Equus caballus HADHA, enoyl-CoA hydratase

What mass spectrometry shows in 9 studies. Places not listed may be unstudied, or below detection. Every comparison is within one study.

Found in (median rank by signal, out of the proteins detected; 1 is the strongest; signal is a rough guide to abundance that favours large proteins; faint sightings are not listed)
* right ventricle: #31 of 4600 (1 study)
* left ventricle: #140 of 3600 (2 studies, 25 to 250)
* left atrium: #160 of 3100 (3 studies, 38 to 290)
* right atrium: #200 of 3900 (2 studies, 48 to 350)
* dental pulp: #130 of 880 (1 study)
* common digital extensor tendon: #400 of 3800 (1 study)
* myofibroblasts: #370 of 3200 (1 study)
* deep digital flexor tendon: #440 of 3900 (1 study)
* yolk sac fluid: #190 of 660 (1 study)
* superficial digital flexor tendon: #500 of 4600 (1 study)
* articular cartilage: #520 of 3000 (1 study)
* endometrium: #480 of 2000 (1 study)